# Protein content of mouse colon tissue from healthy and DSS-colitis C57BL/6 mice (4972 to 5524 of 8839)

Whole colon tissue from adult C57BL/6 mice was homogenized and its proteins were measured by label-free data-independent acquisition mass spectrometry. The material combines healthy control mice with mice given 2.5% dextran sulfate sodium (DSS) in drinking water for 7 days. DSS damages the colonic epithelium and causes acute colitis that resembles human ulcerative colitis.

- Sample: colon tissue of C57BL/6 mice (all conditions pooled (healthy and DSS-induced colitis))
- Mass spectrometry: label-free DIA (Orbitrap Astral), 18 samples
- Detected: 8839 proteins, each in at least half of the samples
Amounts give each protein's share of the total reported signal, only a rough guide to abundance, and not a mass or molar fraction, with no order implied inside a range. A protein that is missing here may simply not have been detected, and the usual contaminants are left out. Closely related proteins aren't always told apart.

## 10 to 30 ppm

| symbol | description |
| --- | --- |
| A1cf | APOBEC1 complementation factor |
| Aars2 | Alanine--tRNA ligase, mitochondrial |
| Aatf | Protein AATF |
| Abhd4 | (Lyso)-N-acylphosphatidylethanolamine lipase |
| Accs | 1-aminocyclopropane-1-carboxylate synthase-like protein 1 |
| Acnat1 | Acyl-coenzyme A amino acid N-acyltransferase 1 |
| Adar | Double-stranded RNA-specific adenosine deaminase |
| Adcy5 | Adenylate cyclase type 5 |
| Adcy9 | Adenylate cyclase type 9 |
| Adgre1 | Adhesion G protein-coupled receptor E1 |
| Adgrl2 | Adhesion G protein-coupled receptor L2 |
| Adi1 | Acireductone dioxygenase |
| Adnp | Activity-dependent neuroprotector homeobox protein |
| Ahctf1 | Protein ELYS |
| Aktip | AKT-interacting protein |
| Aldh1a3 | Retinaldehyde dehydrogenase 3 |
| Alg10b | Dol-P-Glc:Glc(2)Man(9)GlcNAc(2)-PP-Dol alpha-1,2-glucosyltransferase |
| Alkbh5 | RNA demethylase ALKBH5 |
| Alkbh6 | Probable RNA/DNA demethylase ALKBH6 |
| Alox15 | Polyunsaturated fatty acid lipoxygenase ALOX15 |
| Amt | Aminomethyltransferase, mitochondrial |
| Amz2 | Archaemetzincin-2 |
| Anapc13 | Anaphase-promoting complex subunit 13 |
| Anapc7 | Anaphase-promoting complex subunit 7 |
| Angel2 | Protein angel homolog 2 |
| Ank2 | Ankyrin-2 |
| Anks1a | Ankyrin repeat and SAM domain-containing protein 1A |
| Ankzf1 | tRNA endonuclease ANKZF1 |
| Antxr2 | Anthrax toxin receptor 2 |
| Apcs | Serum amyloid P-component |
| App | Amyloid-beta precursor protein |
| Arb2a | Cotranscriptional regulator ARB2A |
| Arhgap45 | Rho GTPase-activating protein 45 |
| Arhgef38 | Rho guanine nucleotide exchange factor 38 |
| Arid1b | AT-rich interactive domain-containing protein 1B |
| Arl5b | ADP-ribosylation factor-like protein 5B |
| Armc6 | Armadillo repeat-containing protein 6 |
| Art3 | Ecto-ADP-ribosyltransferase 3 |
| Asah2 | Neutral ceramidase |
| Ascc1 | Activating signal cointegrator 1 complex subunit 1 |
| Ate1 | Arginyl-tRNA--protein transferase 1 |
| Atf7ip | Activating transcription factor 7-interacting protein 1 |
| Atg16l1 | Autophagy-related protein 16-1 |
| Atg5 | Autophagy protein 5 |
| Atpaf1 | ATP synthase mitochondrial F1 complex assembly factor 1 |
| Atxn7l3b | Ataxin-7-like protein 3B |
| Aurkb | Aurora kinase B |
| Bacc1 | BPTF-associated chromatin complex component 1 |
| Bad | Bcl2-associated agonist of cell death |
| Baiap2l2 | BAR/IMD domain-containing adapter protein 2-like 2 |
| Bin3 | Bridging integrator 3 |
| Blnk | B-cell linker protein |
| Bmal1 | Basic helix-loop-helix ARNT-like protein 1 |
| Bok | Bcl-2-related ovarian killer protein |
| Borcs6 | BLOC-1-related complex subunit 6 |
| Brd3 | Bromodomain-containing protein 3 |
| Brwd3 | Bromodomain and WD repeat-containing protein 3 |
| C8a | Complement component C8 alpha chain |
| C8g | Complement component C8 gamma chain |
| Cadm1 | Cell adhesion molecule 1 |
| Carnmt1 | Carnosine N-methyltransferase |
| Ccdc12 | Coiled-coil domain-containing protein 12 |
| Ccdc134 | Coiled-coil domain-containing protein 134 |
| Ccdc91 | Coiled-coil domain-containing protein 91 |
| Cct6b | T-complex protein 1 subunit zeta-2 |
| Cdc123 | Translation initiation factor eIF2 assembly protein |
| Cdc40 | Pre-mRNA-processing factor 17 |
| Cdc42ep1 | Cdc42 effector protein 1 |
| Cdh11 | Cadherin-11 |
| Cdh2 | Cadherin-2 |
| Cdk13 | Cyclin-dependent kinase 13 |
| Cdk7 | Cyclin-dependent kinase 7 |
| Cdx2 | Homeobox protein CDX-2 |
| Ceacam20 | Cell adhesion molecule CEACAM20 |
| Cebpzos | Protein CEBPZOS |
| Cela1 | Chymotrypsin-like elastase family member 1 |
| Cep170b | Centrosomal protein of 170 kDa protein B |
| Cep76 | Centrosomal protein of 76 kDa |
| Cetn3 | Centrin-3 |
| Chchd6 | MICOS complex subunit Mic25 |
| Ciao2a | Cytosolic iron-sulfur assembly component 2A |
| Ciao3 | Cytosolic iron-sulfur assembly component 3 |
| Cit | Citron Rho-interacting kinase |
| Ckmt2 | Creatine kinase S-type, mitochondrial |
| Clcn7 | H(+)/Cl(-) exchange transporter 7 |
| Clec2d | C-type lectin domain family 2 member D |
| Cmtm4 | CKLF-like MARVEL transmembrane domain-containing protein 4 |
| Cmtm7 | CKLF-like MARVEL transmembrane domain-containing protein 7 |
| Cnot11 | CCR4-NOT transcription complex subunit 11 |
| Cnot7 | CCR4-NOT transcription complex subunit 7 |
| Coa5 | Cytochrome c oxidase assembly factor 5 |
| Cobl | Protein cordon-bleu |
| Commd1 | COMM domain-containing protein 1 |
| Cops7b | COP9 signalosome complex subunit 7b |
| Coq10b | Coenzyme Q-binding protein COQ10 homolog B, mitochondrial |
| Coq8a | Atypical kinase COQ8A, mitochondrial |
| Cox19 | Cytochrome c oxidase assembly protein COX19 |
| Cpeb2 | Cytoplasmic polyadenylation element-binding protein 2 |
| Cracd | Capping protein-inhibiting regulator of actin dynamics |
| Ctbs | Di-N-acetylchitobiase |
| Ctcf | Transcriptional repressor CTCF |
| Ctnna3 | Catenin alpha-3 |
| Ctu2 | Cytoplasmic tRNA 2-thiolation protein 2 |
| Cwc27 | Spliceosome-associated protein CWC27 homolog |
| Cx3cl1 | Fractalkine |
| Cyfip2 | Cytoplasmic FMR1-interacting protein 2 |
| Cyp2d9 | Cytochrome P450 2D9 |
| D3Ertd751e | UPF0462 protein C4orf33 homolog |
| Daam1 | Disheveled-associated activator of morphogenesis 1 |
| Dcaf5 | DDB1- and CUL4-associated factor 5 |
| Dcx | Neuronal migration protein doublecortin |
| Ddx54 | ATP-dependent RNA helicase DDX54 |
| Dennd2d | DENN domain-containing protein 2D |
| Dgkz | Diacylglycerol kinase zeta |
| Dhrs13 | Dehydrogenase/reductase SDR family member 13 |
| Dhx36 | ATP-dependent DNA/RNA helicase DHX36 |
| Dhx58 | ATP-dependent RNA helicase DHX58 |
| Dlg3 | Disks large homolog 3 |
| Dmac1 | Distal membrane-arm assembly complex protein 1 |
| Dmac2l | ATP synthase subunit s, mitochondrial |
| Dnaja4 | DnaJ homolog subfamily A member 4 |
| Dnm1 | Dynamin-1 |
| Dok1 | Docking protein 1 |
| Dph2 | 2-(3-amino-3-carboxypropyl)histidine synthase subunit 2 |
| Ears2 | Nondiscriminating glutamyl-tRNA synthetase EARS2, mitochondrial |
| Ebna1bp2 | Probable rRNA-processing protein EBP2 |
| Echdc3 | Enoyl-CoA hydratase domain-containing protein 3, mitochondrial |
| Ecm1 | Extracellular matrix protein 1 |
| Eif1a | Eukaryotic translation initiation factor 1A |
| Eif4e2 | Eukaryotic translation initiation factor 4E type 2 |
| Elp4 | Elongator complex protein 4 |
| Eml3 | Echinoderm microtubule-associated protein-like 3 |
| Epm2aip1 | EPM2A-interacting protein 1 |
| Erbb2 | Receptor tyrosine-protein kinase erbB-2 |
| Ercc4 | DNA repair endonuclease XPF |
| Eri1 | 3'-5' exoribonuclease 1 |
| Etfrf1 | Electron transfer flavoprotein regulatory factor 1 |
| Exoc6 | Exocyst complex component 6 |
| Exoc6b | Exocyst complex component 6B |
| Fam133b | Protein FAM133B |
| Fam210a | Protein FAM210A |
| Fam241a | Uncharacterized protein FAM241A |
| Fam50a | Protein FAM50A |
| Fbxo4 | F-box only protein 4 |
| Fcgr3 | Low affinity immunoglobulin gamma Fc region receptor III |
| Fer | Tyrosine-protein kinase Fer |
| Fgd4 | FYVE, RhoGEF and PH domain-containing protein 4 |
| Fhip1b | FHF complex subunit HOOK-interacting protein 1B |
| Fip1l1 | Pre-mRNA 3'-end-processing factor FIP1 |
| Fmn1 | Formin-1 |
| Fmo5 | Flavin-containing monooxygenase 5 |
| Fnbp1l | Formin-binding protein 1-like |
| Frmd8 | FERM domain-containing protein 8 |
| Ftsj3 | pre-rRNA 2'-O-ribose RNA methyltransferase FTSJ3 |
| Fyco1 | FYVE and coiled-coil domain-containing protein 1 |
| Fyttd1 | UAP56-interacting factor |
| Fzd2 | Frizzled-2 |
| Gal3st2 | Galactose-3-O-sulfotransferase 2 |
| Gas7 | Growth arrest-specific protein 7 |
| Gatc | Glutamyl-tRNA(Gln) amidotransferase subunit C, mitochondrial |
| Gbp1 | Guanylate-binding protein 1 |
| Gid8 | Glucose-induced degradation protein 8 homolog |
| Gins4 | DNA replication complex GINS protein SLD5 |
| Gmfg | Glia maturation factor gamma |
| Gpc1 | Glypican-1 |
| Gpld1 | Phosphatidylinositol-glycan-specific phospholipase D |
| Gpx8 | Probable glutathione peroxidase 8 |
| Gripap1 | GRIP1-associated protein 1 |
| Grk6 | G protein-coupled receptor kinase 6 |
| Gsdma | Gasdermin-A |
| Gstm6 | Glutathione S-transferase Mu 6 |
| Gtf2ird1 | General transcription factor II-I repeat domain-containing protein 1 |
| Gtf3c2 | General transcription factor 3C polypeptide 2 |
| Guca2a | Guanylin |
| Guf1 | Translation factor Guf1, mitochondrial |
| Gxylt1 | Glucoside xylosyltransferase 1 |
| H2-Q10 | H-2 class I histocompatibility antigen, Q10 alpha chain |
| H2-T3 | H-2 class I histocompatibility antigen, TLA(B) alpha chain |
| Hapln1 | Hyaluronan and proteoglycan link protein 1 |
| Haus3 | HAUS augmin-like complex subunit 3 |
| Hbs1l | HBS1-like protein |
| Hck | Tyrosine-protein kinase HCK |
| Hdac6 | Protein deacetylase HDAC6 |
| Helb | DNA helicase B |
| Hells | Lymphocyte-specific helicase |
| Hgh1 | Protein HGH1 homolog |
| Hip1 | Huntingtin-interacting protein 1 |
| Hkdc1 | Hexokinase HKDC1 |
| Hmg20a | High mobility group protein 20A |
| Hpgds | Hematopoietic prostaglandin D synthase |
| Hpse | Heparanase |
| Hsbp1 | Heat shock factor-binding protein 1 |
| Htra1 | Serine protease HTRA1 |
| Hycc1 | Hyccin |
| Iba57 | Iron-sulfur cluster assembly factor IBA57, mitochondrial |
| Icam2 | Intercellular adhesion molecule 2 |
| Idnk | Probable gluconokinase |
| Idua | Alpha-L-iduronidase |
| Ifitm2 | Interferon-induced transmembrane protein 2 |
| Ift74 | Intraflagellar transport protein 74 homolog |
| Il18 | Interleukin-18 |
| Il1rap | Interleukin-1 receptor accessory protein |
| Ildr1 | Immunoglobulin-like domain-containing receptor 1 |
| Imp3 | U3 small nucleolar ribonucleoprotein protein IMP3 |
| Inpp5b | Type II inositol 1,4,5-trisphosphate 5-phosphatase |
| Inpp5f | Phosphatidylinositide phosphatase SAC2 |
| IntS13 | Integrator complex subunit 13 |
| Ipo8 | Importin-8 |
| Iqsec1 | IQ motif and SEC7 domain-containing protein 1 |
| Irf9 | Interferon regulatory factor 9 |
| Itfg1 | T-cell immunomodulatory protein |
| Itprid2 | Protein ITPRID2 |
| Kank4 | KN motif and ankyrin repeat domain-containing protein 4 |
| Kat7 | Histone acetyltransferase KAT7 |
| Kifbp | KIF-binding protein |
| Kit | Mast/stem cell growth factor receptor Kit |
| Klhl9 | Kelch-like protein 9 |
| Leng8 | Leukocyte receptor cluster member 8 homolog |
| Limch1 | LIM and calponin homology domains-containing protein 1 |
| Lnx2 | Ligand of Numb protein X 2 |
| Lpcat1 | Lysophosphatidylcholine acyltransferase 1 |
| Lsg1 | Large subunit GTPase 1 homolog |
| Lurap1l | Leucine rich adaptor protein 1-like |
| Mad1l1 | Mitotic spindle assembly checkpoint protein MAD1 |
| Mak16 | Protein MAK16 homolog |
| Mansc1 | MANSC domain-containing protein 1 |
| Map3k2 | Mitogen-activated protein kinase kinase kinase 2 |
| Mcat | Malonyl-CoA-acyl carrier protein transacylase, mitochondrial |
| Mcmbp | Mini-chromosome maintenance complex-binding protein |
| Mcrip1 | Mapk-regulated corepressor-interacting protein 1 |
| Mcrip2 | MAPK regulated corepressor interacting protein 2 |
| Med23 | Mediator of RNA polymerase II transcription subunit 23 |
| Mgat4b | Alpha-1,3-mannosyl-glycoprotein 4-beta-N-acetylglucosaminyltransferase B |
| Micall2 | MICAL-like protein 2 |
| Mif4gd | MIF4G domain-containing protein |
| Mios | GATOR2 complex protein MIOS |
| Mlh1 | DNA mismatch repair protein Mlh1 |
| Mmab | Corrinoid adenosyltransferase MMAB |
| Mmp14 | Matrix metalloproteinase-14 |
| Mnat1 | CDK-activating kinase assembly factor MAT1 |
| Morf4l1 | Mortality factor 4-like protein 1 |
| Mospd3 | Motile sperm domain-containing protein 3 |
| Mpv17 | Mitochondrial inner membrane protein Mpv17 |
| Mre11 | Double-strand break repair protein MRE11 |
| Mrpl30 | Large ribosomal subunit protein uL30m |
| Mrpl42 | Large ribosomal subunit protein mL42 |
| Mrpl48 | Large ribosomal subunit protein mL48 |
| Mrpl54 | Large ribosomal subunit protein mL54 |
| Mrps14 | Small ribosomal subunit protein uS14m |
| Ms4a1 | B-lymphocyte antigen CD20 |
| Ms4a4d | Membrane-spanning 4-domains subfamily A member 4D |
| Mst1r | Macrophage-stimulating protein receptor |
| Mta1 | Metastasis-associated protein MTA1 |
| Mtmr2 | Phosphatidylinositol-3,5-bisphosphate 3-phosphatase MTMR2 |
| Mtmr7 | Phosphatidylinositol-3-phosphate phosphatase MTMR7 |
| Mtnd5 | NADH-ubiquinone oxidoreductase chain 5 |
| Mtr | Methionine synthase |
| Mvb12a | Multivesicular body subunit 12A |
| Myl4 | Myosin light chain 4 |
| Myo9b | Unconventional myosin-IXb |
| Naa20 | N-alpha-acetyltransferase 20 |
| Naa38 | N-alpha-acetyltransferase 38, NatC auxiliary subunit |
| Nacc1 | Nucleus accumbens-associated protein 1 |
| Nadsyn1 | Glutamine-dependent NAD(+) synthetase |
| Ncam2 | Neural cell adhesion molecule 2 |
| Ncaph | Condensin complex subunit 2 |
| Ncbp3 | Nuclear cap-binding protein subunit 3 |
| Ncdn | Neurochondrin |
| Ncf4 | Neutrophil cytosol factor 4 |
| Nckap1l | Nck-associated protein 1-like |
| Ndufaf5 | Arginine-hydroxylase NDUFAF5, mitochondrial |
| Nefm | Neurofilament medium polypeptide |
| Nek6 | Serine/threonine-protein kinase Nek6 |
| Nelfe | Negative elongation factor E |
| Nfib | Nuclear factor 1 B-type |
| Nfyb | Nuclear transcription factor Y subunit beta |
| Nhej1 | Non-homologous end-joining factor 1 |
| Nipbl | Nipped-B-like protein |
| Nle1 | Notchless protein homolog 1 |
| Nlrc4 | NLR family CARD domain-containing protein 4 |
| Nmd3 | 60S ribosomal export protein NMD3 |
| Nme7 | Nucleoside diphosphate kinase homolog 7 |
| Nmt2 | Glycylpeptide N-tetradecanoyltransferase 2 |
| Nmu | Neuromedin-U |
| Nol3 | Nucleolar protein 3 |
| Nol9 | Polynucleotide 5'-hydroxyl-kinase NOL9 |
| Nop10 | H/ACA ribonucleoprotein complex subunit 3 |
| Nop9 | Nucleolar protein 9 |
| Npc1 | NPC intracellular cholesterol transporter 1 |
| Nrbp1 | Nuclear receptor-binding protein |
| Nt5c1a | Cytosolic 5'-nucleotidase 1A |
| Ntpcr | Cancer-related nucleoside-triphosphatase homolog |
| Nudt7 | Peroxisomal coenzyme A diphosphatase NUDT7 |
| Nxpe2 | NXPE family member 2 |
| Nxt1 | NTF2-related export protein 1 |
| P01630 | Ig kappa chain V-II region 7S34.1 |
| P01806 | Ig heavy chain V region 441 |
| P10404 | MLV-related proviral Env polyprotein |
| Pald1 | Paladin |
| Pank1 | Pantothenate kinase 1 |
| Pank2 | Pantothenate kinase 2, mitochondrial |
| Pank3 | Pantothenate kinase 3 |
| Pank4 | 4'-phosphopantetheine phosphatase |
| Papln | Papilin |
| Pard3 | Partitioning defective 3 homolog |
| Parg | Poly(ADP-ribose) glycohydrolase |
| Pcgf2 | Polycomb group RING finger protein 2 |
| Pcif1 | mRNA (2'-O-methyladenosine-N(6)-)-methyltransferase |
| Pdcl | Phosducin-like protein |
| Pde3b | cGMP-inhibited 3',5'-cyclic phosphodiesterase 3B |
| Pde4dip | Myomegalin |
| Pde9a | High affinity cGMP-specific 3',5'-cyclic phosphodiesterase 9A |
| Pdlim2 | PDZ and LIM domain protein 2 |
| Pex3 | Peroxisomal biogenesis factor 3 |
| Pex5 | Peroxisomal targeting signal 1 receptor |
| Pgm2l1 | Glucose 1,6-bisphosphate synthase |
| Phactr4 | Phosphatase and actin regulator 4 |
| Phkg2 | Phosphorylase b kinase gamma catalytic chain, liver/testis isoform |
| Phyh | Phytanoyl-CoA dioxygenase, peroxisomal |
| Pi4kb | Phosphatidylinositol 4-kinase beta |
| Pigo | GPI ethanolamine phosphate transferase 3, catalytic subunit |
| Pik3ca | Phosphatidylinositol 4,5-bisphosphate 3-kinase catalytic subunit alpha isoform |
| Pik3cg | Phosphatidylinositol 4,5-bisphosphate 3-kinase catalytic subunit gamma isoform |
| Pik3r1 | Phosphatidylinositol 3-kinase regulatory subunit alpha |
| Pip4p2 | Type 2 phosphatidylinositol 4,5-bisphosphate 4-phosphatase |
| Pir | Pirin |
| Plekhf2 | Pleckstrin homology domain-containing family F member 2 |
| Plod2 | Procollagen-lysine,2-oxoglutarate 5-dioxygenase 2 |
| Plscr3 | Phospholipid scramblase 3 |
| Plxna2 | Plexin-A2 |
| Pnisr | Arginine/serine-rich protein PNISR |
| Pnkd | Probable thioesterase PNKD |
| Pno1 | RNA-binding protein PNO1 |
| Podn | Podocan |
| Podxl | Podocalyxin |
| Poldip3 | Polymerase delta-interacting protein 3 |
| Polr3f | DNA-directed RNA polymerase III subunit RPC6 |
| Popdc1 | Popeye domain-containing protein 1 |
| Ppard | Peroxisome proliferator-activated receptor delta |
| Pphln1 | Periphilin-1 |
| Ppil2 | RING-type E3 ubiquitin-protein ligase PPIL2 |
| Ppil4 | Peptidyl-prolyl cis-trans isomerase-like 4 |
| Ppl | Periplakin |
| Ppp1r14d | Protein phosphatase 1 regulatory subunit 14D |
| Ppp2r2d | Serine/threonine-protein phosphatase 2A 55 kDa regulatory subunit B delta isoform |
| Prkaca | cAMP-dependent protein kinase catalytic subunit alpha |
| Prmt9 | Protein arginine N-methyltransferase 9 |
| Prodh | Proline dehydrogenase 1, mitochondrial |
| Prr14 | Proline-rich protein 14 |
| Prss30 | Serine protease 30 |
| Prune2 | Protein prune homolog 2 |
| Psmd10 | 26S proteasome non-ATPase regulatory subunit 10 |
| Psmg3 | Proteasome assembly chaperone 3 |
| Psmg4 | Proteasome assembly chaperone 4 |
| Ptpn2 | Tyrosine-protein phosphatase non-receptor type 2 |
| Ptpra | Receptor-type tyrosine-protein phosphatase alpha |
| Ptprcap | Protein tyrosine phosphatase receptor type C-associated protein |
| Ptprn2 | Receptor-type tyrosine-protein phosphatase N2 |
| Pum1 | Pumilio homolog 1 |
| Pus10 | tRNA pseudouridine synthase Pus10 |
| Pxmp4 | Peroxisomal membrane protein 4 |
| Q6PIU9 | Uncharacterized protein FLJ45252 homolog |
| Q9CRC3 | UPF0235 protein C15orf40 homolog |
| Qrsl1 | Glutamyl-tRNA(Gln) amidotransferase subunit A, mitochondrial |
| Qtrt2 | Queuine tRNA-ribosyltransferase accessory subunit 2 |
| Rab20 | Ras-related protein Rab-20 |
| Rab24 | Ras-related protein Rab-24 |
| Rab3c | Ras-related protein Rab-3C |
| Rabgef1 | Rab5 GDP/GTP exchange factor |
| Ranbp9 | Ran-binding protein 9 |
| Rasa2 | Ras GTPase-activating protein 2 |
| Rbfox2 | RNA binding protein fox-1 homolog 2 |
| Rbks | Ribokinase |
| Rbm12b1 | RNA-binding protein 12B-A |
| Rbm24/Rbm38 | RNA-binding protein 24 |
| Rbm27 | RNA-binding protein 27 |
| Rbp2 | Retinol-binding protein 2 |
| Rbpms2 | RNA-binding protein with multiple splicing 2 |
| Rcl1 | RNA 3'-terminal phosphate cyclase-like protein |
| Reep4 | Receptor expression-enhancing protein 4 |
| Reep6 | Receptor expression-enhancing protein 6 |
| Reg4 | Regenerating islet-derived protein 4 |
| Rfc1 | Replication factor C subunit 1 |
| Rflnb | Refilin-B |
| Rfx1 | MHC class II regulatory factor RFX1 |
| Rgs10 | Regulator of G-protein signaling 10 |
| Rhod | Rho-related GTP-binding protein RhoD |
| Rhof | Rho-related GTP-binding protein RhoF |
| Rictor | Rapamycin-insensitive companion of mTOR |
| Riox1 | Ribosomal oxygenase 1 |
| Rnaseh2b | Ribonuclease H2 subunit B |
| Rnf121 | E3 ubiquitin ligase Rnf121 |
| Rnf14 | E3 ubiquitin-protein ligase RNF14 |
| Rnft1 | E3 ubiquitin-protein ligase RNFT1 |
| RO60 | RNA-binding protein Ro60 |
| Rpap2 | Putative RNA polymerase II subunit B1 CTD phosphatase Rpap2 |
| Rpap3 | RNA polymerase II-associated protein 3 |
| Rpl37 | Large ribosomal subunit protein eL37 |
| Rpl7l1 | Large ribosomal subunit protein uL30-like 1 |
| Rprd2 | Regulation of nuclear pre-mRNA domain-containing protein 2 |
| Rps19bp1 | Active regulator of SIRT1 |
| Rptor | Regulatory-associated protein of mTOR |
| Rpusd2 | Pseudouridylate synthase RPUSD2 |
| Rragb | Ras-related GTP-binding protein B |
| Rxra | Retinoic acid receptor RXR-alpha |
| Sap130 | Histone deacetylase complex subunit SAP130 |
| Sars2 | Serine--tRNA ligase, mitochondrial |
| Scaf1 | Splicing factor, arginine/serine-rich 19 |
| Sco2 | Protein SCO2 homolog, mitochondrial |
| Scrn1 | Secernin-1 |
| Sdc1 | Syndecan-1 |
| Selenoh | Selenoprotein H |
| Selenok | Selenoprotein K |
| Selenop | Selenoprotein P |
| Septin10 | Septin-10 |
| Serf2 | Small EDRK-rich factor 2 |
| Serpina6 | Corticosteroid-binding globulin |
| Sfxn2 | Sideroflexin-2 |
| Sgf29 | SAGA-associated factor 29 |
| Sgsm2 | Small G protein signaling modulator 2 |
| Sh3bp1 | SH3 domain-binding protein 1 |
| Sipa1 | Signal-induced proliferation-associated protein 1 |
| Skap2 | Src kinase-associated phosphoprotein 2 |
| Slc15a4 | Solute carrier family 15 member 4 |
| Slc17a9 | Voltage-gated purine nucleotide uniporter SLC17A9 |
| Slc23a2 | Solute carrier family 23 member 2 |
| Slc25a16 | Solute carrier family 25 member 16 |
| Slc25a17 | Peroxisomal membrane protein PMP34 |
| Slc2a3 | Solute carrier family 2, facilitated glucose transporter member 3 |
| Slc30a5 | Proton-coupled zinc antiporter SLC30A5 |
| Slc35g1 | Solute carrier family 35 member G1 |
| Slc38a3 | Sodium-coupled neutral amino acid transporter 3 |
| Slc39a11 | Zinc transporter ZIP11 |
| Slc49a4 | Solute carrier family 49 member 4 |
| Slc66a3 | Solute carrier family 66 member 3 |
| Slc7a1 | High affinity cationic amino acid transporter 1 |
| Slc7a7 | Y+L amino acid transporter 1 |
| Slc9a6 | Sodium/hydrogen exchanger 6 |
| Slfn9 | Schlafen family member 9 |
| Slx9 | Ribosome biogenesis protein SLX9 homolog |
| Smap | Small acidic protein |
| Smarca2 | SWI/SNF-related matrix-associated actin-dependent regulator of chromatin subfamily A member 2 |
| Smim12 | Small integral membrane protein 12 |
| Smim7 | Small integral membrane protein 7 |
| Smndc1 | Survival of motor neuron-related-splicing factor 30 |
| Smpdl3b | Acid sphingomyelinase-like phosphodiesterase 3b |
| Sntb1 | Beta-1-syntrophin |
| Sorcs2 | VPS10 domain-containing receptor SorCS2 |
| Sp110 | Sp110 nuclear body protein |
| Spart | Spartin |
| Spats2l | SPATS2-like protein |
| Specc1 | Cytospin-B |
| Specc1l | Cytospin-A |
| Spin1 | Spindlin-1 |
| Spns1 | Protein spinster homolog 1 |
| Spon1 | Spondin-1 |
| Spout1 | 28S rRNA (uridine-N(3))-methyltransferase |
| Stag1 | Cohesin subunit SA-1 |
| Stn1 | CST complex subunit STN1 |
| Ston1 | Stonin-1 |
| Stx16 | Syntaxin-16 |
| Stx18 | Syntaxin-18 |
| Stxbp5 | Syntaxin-binding protein 5 |
| Sult2b1 | Sulfotransferase 2B1 |
| Syngr1 | Synaptogyrin-1 |
| Sytl2 | Synaptotagmin-like protein 2 |
| Taf9b | Transcription initiation factor TFIID subunit 9B |
| Tapt1 | Transmembrane anterior posterior transformation protein 1 |
| Tbc1d2 | TBC1 domain family member 2A |
| Tbc1d23 | TBC1 domain family member 23 |
| Tbc1d5 | TBC1 domain family member 5 |
| Tbce | Tubulin-specific chaperone E |
| Tbcel | Tubulin-specific chaperone cofactor E-like protein |
| Tbck | TBC domain-containing protein kinase-like protein |
| Tbk1 | Serine/threonine-protein kinase TBK1 |
| Tbl3 | Transducin beta-like protein 3 |
| Tbp | TATA-box-binding protein |
| Tbxas1 | Thromboxane-A synthase |
| Tcf25 | Ribosome quality control complex subunit TCF25 |
| Tfb1m | Dimethyladenosine transferase 1, mitochondrial |
| Themis2 | Protein THEMIS2 |
| Thg1l | Probable tRNA(His) guanylyltransferase |
| Thtpa | Thiamine-triphosphatase |
| Timm17a | Mitochondrial import inner membrane translocase subunit Tim17-A |
| Timm22 | Mitochondrial import inner membrane translocase subunit Tim22 |
| Timm23 | Mitochondrial import inner membrane translocase subunit Tim23 |
| Tmed1 | Transmembrane emp24 domain-containing protein 1 |
| Tmem104 | Transmembrane protein 104 |
| Tmem186 | Transmembrane protein 186 |
| Tmem209 | Transmembrane protein 209 |
| Tmem230 | Transmembrane protein 230 |
| Tmem59 | Transmembrane protein 59 |
| Tmf1 | TATA element modulatory factor |
| Tmsb4x | Thymosin beta-4 |
| Tnfaip8l2 | Tumor necrosis factor alpha-induced protein 8-like protein 2 |
| Tnfrsf1a | Tumor necrosis factor receptor superfamily member 1A |
| Tomm40l | Mitochondrial import receptor subunit TOM40B |
| Tox4 | TOX high mobility group box family member 4 |
| Traf4 | TNF receptor-associated factor 4 |
| Trafd1 | TRAF-type zinc finger domain-containing protein 1 |
| Trappc10 | Trafficking protein particle complex subunit 10 |
| Trim12a | Tripartite motif-containing protein 12A |
| Trim14 | Tripartite motif-containing protein 14 |
| Trim36 | E3 ubiquitin-protein ligase Trim36 |
| Trip13 | Pachytene checkpoint protein 2 homolog |
| Trip4 | Activating signal cointegrator 1 |
| Trmt1 | tRNA (guanine(26)-N(2))-dimethyltransferase |
| Trmt1l | tRNA (guanine(27)-N(2))-dimethyltransferase |
| Trmu | Mitochondrial tRNA-specific 2-thiouridylase 1 |
| Trub1 | Pseudouridylate synthase TRUB1 |
| Tsc22d4 | TSC22 domain family protein 4 |
| Tspan31 | Tetraspanin-31 |
| Ttc27 | Tetratricopeptide repeat protein 27 |
| Ttc4 | Tetratricopeptide repeat protein 4 |
| Ttc7a | Tetratricopeptide repeat protein 7A |
| Txndc11 | Thioredoxin domain-containing protein 11 |
| Txnrd3 | Thioredoxin reductase 3 |
| Ubap2 | Ubiquitin-associated protein 2 |
| Ube2b | Ubiquitin-conjugating enzyme E2 B |
| Ube2c | Ubiquitin-conjugating enzyme E2 C |
| Ube2f | NEDD8-conjugating enzyme UBE2F |
| Ube2q1 | Ubiquitin-conjugating enzyme E2 Q1 |
| Ugt1a1 | UDP-glucuronosyltransferase 1A1 |
| Uhrf1 | E3 ubiquitin-protein ligase UHRF1 |
| Ulk1 | Serine/threonine-protein kinase ULK1 |
| Uqcc1 | Ubiquinol-cytochrome c reductase complex assembly factor 1 |
| Uqcc4 | Ubiquinol-cytochrome c reductase complex assembly factor 4 |
| Usb1 | U6 snRNA phosphodiesterase 1 |
| Usp16 | Ubiquitin carboxyl-terminal hydrolase 16 |
| Usp48 | Ubiquitin carboxyl-terminal hydrolase 48 |
| Vip | VIP peptides |
| Virma | Protein virilizer homolog |
| Vps33b | Vacuolar protein sorting-associated protein 33B |
| Vps37c | Vacuolar protein sorting-associated protein 37C |
| Vps39 | Vam6/Vps39-like protein |
| Vwf | von Willebrand factor |
| Wdr4 | tRNA (guanine-N(7)-)-methyltransferase non-catalytic subunit WDR4 |
| Wdr7 | WD repeat-containing protein 7 |
| Wdr70 | WD repeat-containing protein 70 |
| Wdr81 | WD repeat-containing protein 81 |
| Wtap | Pre-mRNA-splicing regulator WTAP |
| Wwp1 | NEDD4-like E3 ubiquitin-protein ligase WWP1 |
| Yap1 | Transcriptional coactivator YAP1 |
| Yif1a | Protein YIF1A |
| Yif1b | Protein YIF1B |
| Ythdc2 | 3'-5' RNA helicase YTHDC2 |
| Zc3h4 | Zinc finger CCCH domain-containing protein 4 |
| Zc3hc1 | Zinc finger C3HC-type protein 1 |
| Zdhhc17 | Palmitoyltransferase ZDHHC17 |
| Zdhhc20 | Palmitoyltransferase ZDHHC20 |
| Zer1 | Protein zer-1 homolog |
| Zfyve19 | Abscission/NoCut checkpoint regulator |
| Znf638 | Zinc finger protein 638 |